**Pseudomonas putida Probable malate:quinone oxidoreductase 1 (mqo1)**

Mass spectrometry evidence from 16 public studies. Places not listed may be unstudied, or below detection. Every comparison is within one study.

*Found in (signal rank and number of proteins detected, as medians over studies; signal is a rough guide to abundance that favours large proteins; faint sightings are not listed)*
• cultured cells — #240 of 2000 (15 studies, middle half 210 to 410)

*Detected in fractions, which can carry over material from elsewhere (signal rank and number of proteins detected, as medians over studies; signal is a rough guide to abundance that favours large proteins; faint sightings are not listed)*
• cultured cells, membranes — #320 of 2400 (1 study)

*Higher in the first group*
• 2-aminoethylphosphonate as sole phosphorus source vs low phosphate, in membrane-enriched fraction of cultured Pseudomonas putida BIRD-1 ΔaepXVW mutant cells: 2.3x (n=3)
• acetate vs glucose as sole carbon source, in rhamnolipid-producing Pseudomonas putida JAG1 (KT2440 derivative) cells grown in M9 mineral medium: 2.6x (n=5)

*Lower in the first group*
• evolved strain LSM1 vs parental strain JE3692, both in glucose minimal medium, in cells of engineered Pseudomonas putida KT2440 strains: 1.7x (n=4)
• 24 h vs 8 h in deepwell plates, in Pseudomonas putida KT2440 engineered strain 2595: 1.7x (n=3)
• 48 h vs 8 h in tubes, in Pseudomonas putida KT2440 engineered strain 2595: 1.5x (n=3)
• CRISPRi of PP_0812, PP_0815 vs control strain, in Pseudomonas putida KT2440 isoprenol-producing CRISPRi strains: 1.7x (n=3)
• CRISPRi of PP_0813, PP_1769, PP_4189 vs control strain, in Pseudomonas putida KT2440 isoprenol-producing CRISPRi strains: 6x (n=3)
• CRISPRi PP_0368+PP_0751+PP_0812+PP_0815 vs control strain, in Pseudomonas putida KT2440 CRISPRi strains engineered for isoprenol production: 4.5x (n=3)
• CRISPRi PP_0368+PP_0751+PP_0812 vs control strain, in Pseudomonas putida KT2440 CRISPRi strains engineered for isoprenol production: 43x (n=3)
• CRISPRi PP_0368+PP_0751+PP_0813 vs control strain, in Pseudomonas putida KT2440 CRISPRi strains engineered for isoprenol production: 36x (n=3)
• CRISPRi PP_0368+PP_0751+PP_4189 vs control strain, in Pseudomonas putida KT2440 CRISPRi strains engineered for isoprenol production: 6.8x (n=3); this study has 6 more such comparisons